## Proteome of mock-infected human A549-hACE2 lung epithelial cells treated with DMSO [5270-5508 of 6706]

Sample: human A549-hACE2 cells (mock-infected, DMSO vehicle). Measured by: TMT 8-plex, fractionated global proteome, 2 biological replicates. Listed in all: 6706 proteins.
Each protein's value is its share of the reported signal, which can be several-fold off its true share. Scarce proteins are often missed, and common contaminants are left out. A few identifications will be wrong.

5270. LSM3, U6 snRNA-associated Sm-like protein LSm3 [P62310]  20 ppm
5271. SAP30L, Histone deacetylase complex subunit SAP30L [Q9HAJ7]  20 ppm
5272. NEBL, Nebulette [O76041]  20 ppm
5273. SMYD3, Histone-lysine N-methyltransferase SMYD3 [Q9H7B4]  20 ppm
5274. RTL8C/RTL8A/RTL8B, Retrotransposon Gag-like protein 8C [A6ZKI3]  20 ppm
5275. FEZ2, Fasciculation and elongation protein zeta-2 [Q9UHY8]  20 ppm
5276. NDUFC1, NADH dehydrogenase [ubiquinone] 1 subunit C1, mitochondrial [O43677]  19 ppm
5277. POGLUT2, Protein O-glucosyltransferase 2 [Q6UW63]  19 ppm
5278. MAPKAPK3, MAP kinase-activated protein kinase 3 [Q16644]  19 ppm
5279. DHX40, Probable ATP-dependent RNA helicase DHX40 [Q8IX18]  19 ppm
5280. SENP1, Sentrin-specific protease 1 [Q9P0U3]  19 ppm
5281. LRRC8C, Volume-regulated anion channel subunit LRRC8C [Q8TDW0]  19 ppm
5282. VKORC1, Vitamin K epoxide reductase complex subunit 1 [Q9BQB6]  19 ppm
5283. SMAD5/SMAD1, Mothers against decapentaplegic homolog 5 [Q99717]  19 ppm
5284. TAB2, TGF-beta-activated kinase 1 and MAP3K7-binding protein 2 [Q9NYJ8]  19 ppm
5285. SFRP1, Secreted frizzled-related protein 1 [Q8N474]  19 ppm
5286. TEFM, Transcription elongation factor, mitochondrial [Q96QE5]  19 ppm
5287. RETREG3, Reticulophagy regulator 3 [Q86VR2]  19 ppm
5288. FAM118B, Protein FAM118B [Q9BPY3]  19 ppm
5289. UXT, Protein UXT [Q9UBK9]  19 ppm
5290. MAGI3, Membrane-associated guanylate kinase, WW and PDZ domain-containing protein 3 [Q5TCQ9]  19 ppm
5291. ICE2, Little elongation complex subunit 2 [Q659A1]  19 ppm
5292. MED15, Mediator of RNA polymerase II transcription subunit 15 [Q96RN5]  19 ppm
5293. ANKRD52, Serine/threonine-protein phosphatase 6 regulatory ankyrin repeat subunit C [Q8NB46]  19 ppm
5294. ULBP2/RAET1L/RAET1G, UL16-binding protein 2 [Q9BZM5]  19 ppm
5295. MTNAP1, Mitochondrial nucleoid-associated protein 1 [Q9BSJ5]  19 ppm
5296. UNG, Uracil-DNA glycosylase [P13051]  19 ppm
5297. ACSS1, Acetyl-coenzyme A synthetase 2-like, mitochondrial [Q9NUB1]  19 ppm
5298. TLK1, Serine/threonine-protein kinase tousled-like 1 [Q9UKI8]  19 ppm
5299. NUDT15, Nucleotide triphosphate diphosphatase NUDT15 [Q9NV35]  19 ppm
5300. RWDD4, RWD domain-containing protein 4 [Q6NW29]  19 ppm
5301. TMEM14C, Transmembrane protein 14C [Q9P0S9]  19 ppm
5302. PIBF1, Progesterone-induced-blocking factor 1 [Q8WXW3]  19 ppm
5303. EMC9, ER membrane protein complex subunit 9 [Q9Y3B6]  19 ppm
5304. SEC14L4/SEC14L6, SEC14-like protein 4 [Q9UDX3]  19 ppm
5305. RTTN, Rotatin [Q86VV8]  19 ppm
5306. TAF10, Transcription initiation factor TFIID subunit 10 [Q12962]  19 ppm
5307. ZNF280D, Zinc finger protein 280D [Q6N043]  19 ppm
5308. GPR107, Protein GPR107 [Q5VW38]  19 ppm
5309. GTPBP1, GTP-binding protein 1 [O00178]  19 ppm
5310. SLC16A3, Monocarboxylate transporter 4 [O15427]  19 ppm
5311. SERINC1, Serine incorporator 1 [Q9NRX5]  19 ppm
5312. TAF4, Transcription initiation factor TFIID subunit 4 [O00268]  19 ppm
5313. MAX, Protein max [P61244]  19 ppm
5314. PBX1/PBX2, Pre-B-cell leukemia transcription factor 1 [P40424]  19 ppm
5315. TUBGCP5, Gamma-tubulin complex component 5 [Q96RT8]  19 ppm
5316. ZNF830, Zinc finger protein 830 [Q96NB3]  19 ppm
5317. FAM210A, Protein FAM210A [Q96ND0]  19 ppm
5318. DNAJC30, DnaJ homolog subfamily C member 30, mitochondrial [Q96LL9]  19 ppm
5319. PPP2R2D, Serine/threonine-protein phosphatase 2A 55 kDa regulatory subunit B delta isoform [Q66LE6]  19 ppm
5320. SYNC, Syncoilin [Q9H7C4]  19 ppm
5321. TTK, Dual specificity protein kinase TTK [P33981]  19 ppm
5322. STX6, Syntaxin-6 [O43752]  19 ppm
5323. LIN37, Protein lin-37 homolog [Q96GY3]  19 ppm
5324. VPS37B, Vacuolar protein sorting-associated protein 37B [Q9H9H4]  19 ppm
5325. ZNF592, Zinc finger protein 592 [Q92610]  19 ppm
5326. TMEM9, Proton-transporting V-type ATPase complex assembly regulator TMEM9 [Q9P0T7]  19 ppm
5327. BET1, BET1 homolog [O15155]  19 ppm
5328. SAT2, Thialysine N-epsilon-acetyltransferase [Q96F10]  19 ppm
5329. TAGLN, Transgelin [Q01995]  19 ppm
5330. TBCK, TBC domain-containing protein kinase-like protein [Q8TEA7]  19 ppm
5331. HUS1, Checkpoint protein HUS1 [O60921]  19 ppm
5332. RIPOR1, Rho family-interacting cell polarization regulator 1 [Q6ZS17]  19 ppm
5333. LIN54, Protein lin-54 homolog [Q6MZP7]  19 ppm
5334. SREBF1, Sterol regulatory element-binding protein 1 [P36956]  19 ppm
5335. MIB1, E3 ubiquitin-protein ligase MIB1 [Q86YT6]  19 ppm
5336. MRPL33, Large ribosomal subunit protein bL33m [O75394]  19 ppm
5337. SLC67A1, Solute carrier family 67 member A1 [Q96BI1]  19 ppm
5338. DYNC2I2, Cytoplasmic dynein 2 intermediate chain 2 [Q96EX3]  19 ppm
5339. NDUFAF1, Complex I intermediate-associated protein 30, mitochondrial [Q9Y375]  19 ppm
5340. WRAP53, Telomerase Cajal body protein 1 [Q9BUR4]  19 ppm
5341. WLS, Protein wntless homolog [Q5T9L3]  19 ppm
5342. STARD9, StAR-related lipid transfer protein 9 [Q9P2P6]  19 ppm
5343. ZNF330, Zinc finger protein 330 [Q9Y3S2]  19 ppm
5344. TRNAU1AP, tRNA selenocysteine 1-associated protein 1 [Q9NX07]  18 ppm
5345. BUD23, 18S rRNA (guanine-N(7))-methyltransferase [O43709]  18 ppm
5346. FZD6, Frizzled-6 [O60353]  18 ppm
5347. MTMR9, Myotubularin-related protein 9 [Q96QG7]  18 ppm
5348. ZCRB1, Zinc finger CCHC-type and RNA-binding motif-containing protein 1 [Q8TBF4]  18 ppm
5349. WASHC2A, WASH complex subunit 2A [Q641Q2]  18 ppm
5350. TIMP1, Metalloproteinase inhibitor 1 [P01033]  18 ppm
5351. ALG13, UDP-N-acetylglucosamine transferase subunit ALG13 [A0A087WT15]  18 ppm
5352. MTHFR, Methylenetetrahydrofolate reductase (NADPH) [P42898]  18 ppm
5353. VPS37C, Vacuolar protein sorting-associated protein 37C [A5D8V6]  18 ppm
5354. ALDOB, Fructose-bisphosphate aldolase B [P05062]  18 ppm
5355. DCAF10, DDB1- and CUL4-associated factor 10 [Q5QP82]  18 ppm
5356. LRP5, Low-density lipoprotein receptor-related protein 5 [O75197]  18 ppm
5357. CCDC59, Thyroid transcription factor 1-associated protein 26 [Q9P031]  18 ppm
5358. KIFC1, Kinesin-like protein KIFC1 [Q9BW19]  18 ppm
5359. GALT, Galactose-1-phosphate uridylyltransferase [P07902]  18 ppm
5360. STK11IP, Serine/threonine-protein kinase 11-interacting protein [Q8N1F8]  18 ppm
5361. SNAPC4, snRNA-activating protein complex subunit 4 [Q5SXM2]  18 ppm
5362. INSL4, Early placenta insulin-like peptide [Q14641]  18 ppm
5363. UPK1B, Uroplakin-1b [O75841]  18 ppm
5364. ZNF217, Zinc finger protein 217 [O75362]  18 ppm
5365. BSCL2, Seipin [J3KQ12]  18 ppm
5366. MEGF9, Multiple epidermal growth factor-like domains protein 9 [Q9H1U4]  18 ppm
5367. DNAJC25, DnaJ homolog subfamily C member 25 [Q9H1X3]  18 ppm
5368. SDHC, Succinate dehydrogenase cytochrome b560 subunit, mitochondrial [Q99643]  18 ppm
5369. VMA22, Vacuolar ATPase assembly protein VMA22 [Q96NT0]  18 ppm
5370. FBXO7, F-box only protein 7 [Q9Y3I1]  18 ppm
5371. KMT2D, Histone-lysine N-methyltransferase 2D [O14686]  18 ppm
5372. APC, Adenomatous polyposis coli protein [P25054]  18 ppm
5373. ANKRD54, Ankyrin repeat domain-containing protein 54 [Q6NXT1]  18 ppm
5374. PTPMT1, Phosphatidylglycerophosphatase and protein-tyrosine phosphatase 1 [Q8WUK0]  18 ppm
5375. GSTCD, Glutathione S-transferase C-terminal domain-containing protein [Q8NEC7]  18 ppm
5376. BCL10, B-cell lymphoma/leukemia 10 [O95999]  18 ppm
5377. HOOK1, Protein Hook homolog 1 [Q9UJC3]  18 ppm
5378. MAP3K4, Mitogen-activated protein kinase kinase kinase 4 [Q9Y6R4]  18 ppm
5379. ABRAXAS1, BRCA1-A complex subunit Abraxas 1 [Q6UWZ7]  18 ppm
5380. PHF10, PHD finger protein 10 [Q8WUB8]  18 ppm
5381. BLOC1S1, Biogenesis of lysosome-related organelles complex 1 subunit 1 [P78537]  18 ppm
5382. WDSUB1, WD repeat, SAM and U-box domain-containing protein 1 [Q8N9V3]  18 ppm
5383. EDRF1, Erythroid differentiation-related factor 1 [Q3B7T1]  18 ppm
5384. HEATR6, HEAT repeat-containing protein 6 [Q6AI08]  18 ppm
5385. ANKS3, Ankyrin repeat and SAM domain-containing protein 3 [Q6ZW76]  18 ppm
5386. BDH1, D-beta-hydroxybutyrate dehydrogenase, mitochondrial [Q02338]  18 ppm
5387. ZFHX3, Zinc finger homeobox protein 3 [Q15911]  18 ppm
5388. MBP, Myelin basic protein [P02686]  18 ppm
5389. BLTP2, Bridge-like lipid transfer protein family member 2 [Q14667]  18 ppm
5390. GPR89B/GPR89A, Golgi pH regulator B [P0CG08]  18 ppm
5391. RXYLT1, Ribitol-5-phosphate xylosyltransferase 1 [Q9Y2B1]  18 ppm
5392. RNF141, RING finger protein 141 [Q8WVD5]  18 ppm
5393. VPS72, Vacuolar protein sorting-associated protein 72 homolog [Q15906]  18 ppm
5394. PJA2, E3 ubiquitin-protein ligase Praja-2 [O43164]  18 ppm
5395. RNF10, E3 ubiquitin-protein ligase RNF10 [Q8N5U6]  18 ppm
5396. RASSF7, Ras association domain-containing protein 7 [Q02833]  18 ppm
5397. NR4A1, Nuclear receptor subfamily 4immunitygroup A member 1 [P22736]  18 ppm
5398. ECE1, Endothelin-converting enzyme 1 [P42892]  18 ppm
5399. TRMT2A, tRNA (uracil-5-)-methyltransferase homolog A [Q8IZ69]  18 ppm
5400. CELSR1, Cadherin EGF LAG seven-pass G-type receptor 1 [Q9NYQ6]  18 ppm
5401. KCMF1, E3 ubiquitin-protein ligase KCMF1 [Q9P0J7]  18 ppm
5402. GPR108, Protein GPR108 [Q9NPR9]  18 ppm
5403. TTN, Titin [Q8WZ42]  18 ppm
5404. AS3MT, Arsenite methyltransferase [Q9HBK9]  18 ppm
5405. PARP2, Poly [ADP-ribose] polymerase 2 [Q9UGN5]  18 ppm
5406. UBN1, Ubinuclein-1 [Q9NPG3]  18 ppm
5407. BMP2K, BMP-2-inducible protein kinase [Q9NSY1]  18 ppm
5408. MELTF, Melanotransferrin [P08582]  18 ppm
5409. NISCH, Nischarin [Q9Y2I1]  18 ppm
5410. TNFAIP1/KCTD13, BTB/POZ domain-containing adapter for CUL3-mediated RhoA degradation protein 2 [Q13829]  18 ppm
5411. USF1, Upstream stimulatory factor 1 [P22415]  18 ppm
5412. WDR91, WD repeat-containing protein 91 [A4D1P6]  18 ppm
5413. POGK, Pogo transposable element with KRAB domain [Q9P215]  18 ppm
5414. USP36, Ubiquitin carboxyl-terminal hydrolase 36 [Q9P275]  18 ppm
5415. TCF12, Transcription factor 12 [Q99081]  18 ppm
5416. AJUBA, LIM domain-containing protein ajuba [Q96IF1]  18 ppm
5417. NHS, Actin remodeling regulator NHS [Q6T4R5]  18 ppm
5418. ALG6, Dolichyl pyrophosphate Man9GlcNAc2 alpha-1,3-glucosyltransferase [Q9Y672]  18 ppm
5419. RASA2, Ras GTPase-activating protein 2 [Q15283]  17 ppm
5420. KHDRBS3, KH domain-containing, RNA-binding, signal transduction-associated protein 3 [O75525]  17 ppm
5421. MPLKIP, M-phase-specific PLK1-interacting protein [Q8TAP9]  17 ppm
5422. PAXIP1, PAX-interacting protein 1 [Q6ZW49]  17 ppm
5423. MB21D2, Nucleotidyltransferase MB21D2 [Q8IYB1]  17 ppm
5424. ATG2A, Autophagy-related protein 2 homolog A [Q2TAZ0]  17 ppm
5425. YPEL5, Protein yippee-like 5 [P62699]  17 ppm
5426. FCGBP, IgGFc-binding protein [Q9Y6R7]  17 ppm
5427. SRR, Serine racemase [Q9GZT4]  17 ppm
5428. POLR3C, DNA-directed RNA polymerase III subunit RPC3 [Q9BUI4]  17 ppm
5429. ZFX/ZFY, Zinc finger X-chromosomal protein [P17010]  17 ppm
5430. VSIR, V-type immunoglobulin domain-containing suppressor of T-cell activation [Q9H7M9]  17 ppm
5431. TM7SF3, Transmembrane 7 superfamily member 3 [Q9NS93]  17 ppm
5432. TBL1X, F-box-like/WD repeat-containing protein TBL1X [O60907]  17 ppm
5433. ALAD, Delta-aminolevulinic acid dehydratase [P13716]  17 ppm
5434. ZDHHC2, Palmitoyltransferase ZDHHC2 [Q9UIJ5]  17 ppm
5435. SELENOT, Thioredoxin reductase-like selenoprotein T [P62341]  17 ppm
5436. PXMP4, Peroxisomal membrane protein 4 [Q9Y6I8]  17 ppm
5437. ARLN, Sarcoplasmic/endoplasmic reticulum calcium ATPase regulator ARLN [Q8WVX3]  17 ppm
5438. LYRM4, LYR motif-containing protein 4 [Q9HD34]  17 ppm
5439. GSDMD, Gasdermin-D [P57764]  17 ppm
5440. UTP23, rRNA-processing protein UTP23 homolog [Q9BRU9]  17 ppm
5441. IQSEC2, IQ motif and SEC7 domain-containing protein 2 [Q5JU85]  17 ppm
5442. CIC, Protein capicua homolog [Q96RK0]  17 ppm
5443. SEC61G, Protein transport protein Sec61 subunit gamma [P60059]  17 ppm
5444. MRGBP, MRG/MORF4L-binding protein [Q9NV56]  17 ppm
5445. CASP4, Caspase-4 [P49662]  17 ppm
5446. SNAP25, Synaptosomal-associated protein 25 [P60880]  17 ppm
5447. OTUD7B, OTU domain-containing protein 7B [Q6GQQ9]  17 ppm
5448. NARS [K7ENF0]  17 ppm
5449. UBP1, Upstream-binding protein 1 [Q9NZI7]  17 ppm
5450. RRAGA/RRAGB, Ras-related GTP-binding protein A [Q7L523]  17 ppm
5451. SNX14, Sorting nexin-14 [Q9Y5W7]  17 ppm
5452. TMEM59, Transmembrane protein 59 [Q9BXS4]  17 ppm
5453. RAD9A, Cell cycle checkpoint control protein RAD9A [Q99638]  17 ppm
5454. DTX2, Probable E3 ubiquitin-protein ligase DTX2 [Q86UW9]  17 ppm
5455. CDKN1B, Cyclin-dependent kinase inhibitor 1B [P46527]  17 ppm
5456. COA1, Cytochrome c oxidase assembly factor 1 homolog [Q9GZY4]  17 ppm
5457. FMC1, Protein FMC1 homolog [Q96HJ9]  17 ppm
5458. FAIM, Fas apoptotic inhibitory molecule 1 [Q9NVQ4]  17 ppm
5459. ACD, Adrenocortical dysplasia protein homolog [Q96AP0]  17 ppm
5460. DNTTIP1, Deoxynucleotidyltransferase terminal-interacting protein 1 [Q9H147]  17 ppm
5461. ELP5, Elongator complex protein 5 [Q8TE02]  17 ppm
5462. COBLL1, Cordon-bleu protein-like 1 [Q53SF7]  17 ppm
5463. PLPP6, Polyisoprenoid diphosphate/phosphate phosphohydrolase PLPP6 [Q8IY26]  17 ppm
5464. GOLT1B, Vesicle transport protein GOT1B [Q9Y3E0]  17 ppm
5465. INTS4, Integrator complex subunit 4 [Q96HW7]  17 ppm
5466. SMARCAL1, SWI/SNF-related matrix-associated actin-dependent regulator of chromatin subfamily A-like protein 1 [Q9NZC9]  17 ppm
5467. GDA, Guanine deaminase [Q9Y2T3]  17 ppm
5468. PHF20L1, PHD finger protein 20-like protein 1 [A8MW92]  17 ppm
5469. SNX24, Sorting nexin-24 [Q9Y343]  17 ppm
5470. TREX1, Three-prime repair exonuclease 1 [Q9NSU2]  17 ppm
5471. MTSS2, Protein MTSS 2 [Q765P7]  17 ppm
5472. TMUB1, Transmembrane and ubiquitin-like domain-containing protein 1 [Q9BVT8]  17 ppm
5473. GTF2H4, General transcription factor IIH subunit 4 [Q92759]  17 ppm
5474. TTL, Tubulin--tyrosine ligase [Q8NG68]  17 ppm
5475. CCND3, G1/S-specific cyclin-D3 [P30281]  17 ppm
5476. WDR37, WD repeat-containing protein 37 [Q9Y2I8]  17 ppm
5477. ZBTB8OS, Protein archease [Q8IWT0]  17 ppm
5478. ISCA1, Iron-sulfur cluster assembly 1 homolog, mitochondrial [Q9BUE6]  17 ppm
5479. MRPL54, Large ribosomal subunit protein mL54 [Q6P161]  16 ppm
5480. CYBA, Cytochrome b-245 light chain [P13498]  16 ppm
5481. SKA3, Spindle and kinetochore-associated protein 3 [Q8IX90]  16 ppm
5482. CYB5R4, Cytochrome b5 reductase 4 [Q7L1T6]  16 ppm
5483. TGFBR2, TGF-beta receptor type-2 [P37173]  16 ppm
5484. MIS12, Protein MIS12 homolog [Q9H081]  16 ppm
5485. NCK2, Cytoplasmic protein NCK2 [O43639]  16 ppm
5486. CPLANE1, Ciliogenesis and planar polarity effector 1 [Q9H799]  16 ppm
5487. MYO9A, Unconventional myosin-IXa [B2RTY4]  16 ppm
5488. UBXN2A, UBX domain-containing protein 2A [P68543]  16 ppm
5489. THAP12, 52 kDa repressor of the inhibitor of the protein kinase [O43422]  16 ppm
5490. DTWD1, tRNA-uridine aminocarboxypropyltransferase 1 [Q8N5C7]  16 ppm
5491. NHEJ1, Non-homologous end-joining factor 1 [Q9H9Q4]  16 ppm
5492. TMEM104, Transmembrane protein 104 [Q8NE00]  16 ppm
5493. RNF130, E3 ubiquitin-protein ligase RNF130 [Q86XS8]  16 ppm
5494. MCEE, Methylmalonyl-CoA epimerase, mitochondrial [Q96PE7]  16 ppm
5495. SYNE1, Nesprin-1 [Q8NF91]  16 ppm
5496. SERPINE1, Plasminogen activator inhibitor 1 [P05121]  16 ppm
5497. MXRA7, Matrix-remodeling-associated protein 7 [P84157]  16 ppm
5498. MON1B, Vacuolar fusion protein MON1 homolog B [Q7L1V2]  16 ppm
5499. DTWD2, tRNA-uridine aminocarboxypropyltransferase 2 [Q8NBA8]  16 ppm
5500. NAGPA, N-acetylglucosamine-1-phosphodiester alpha-N-acetylglucosaminidase [Q9UK23]  16 ppm
5501. TBC1D22A, TBC1 domain family member 22A [Q8WUA7]  16 ppm
5502. ZNF618, Zinc finger protein 618 [Q5T7W0]  16 ppm
5503. FAM133B/FAM133A, Protein FAM133B [Q5BKY9]  16 ppm
5504. SACS, Sacsin [Q9NZJ4]  16 ppm
5505. ACTR5, Actin-related protein 5 [Q9H9F9]  16 ppm
5506. ZFYVE21, Zinc finger FYVE domain-containing protein 21 [Q9BQ24]  16 ppm
5507. BBS2, BBSome complex member BBS2 [Q9BXC9]  16 ppm
5508. ARL6, ADP-ribosylation factor-like protein 6 [Q9H0F7]  16 ppm